Title: Arabidopsis thaliana Glycine-rich protein family (At2g05580)

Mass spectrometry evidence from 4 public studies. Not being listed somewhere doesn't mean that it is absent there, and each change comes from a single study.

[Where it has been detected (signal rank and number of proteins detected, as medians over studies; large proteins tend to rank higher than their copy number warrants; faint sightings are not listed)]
* seed | rank 220 of 4400 (2 studies, 26 to 410)
* dry seed | rank 1100 of 2800 (1 study)

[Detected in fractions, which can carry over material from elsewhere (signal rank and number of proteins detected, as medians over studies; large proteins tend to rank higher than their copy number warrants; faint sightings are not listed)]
* seed, polysomes | rank 280 of 5300 (1 study)
* seed, monosomes | rank 570 of 6300 (1 study)

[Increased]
* seeds of Arabidopsis thaliana accession Cvi-0 vs seeds of Arabidopsis thaliana accession Col-0 | Cvi-0 vs Col-0, imbibed seeds, monosomal fraction | quantified only in Cvi IM mono (n=3)

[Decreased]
* seeds of Arabidopsis thaliana accession Col-0 | imbibed (48 h) vs after-ripened seeds, monosomal fraction | quantified only in Col AR mono (n=3)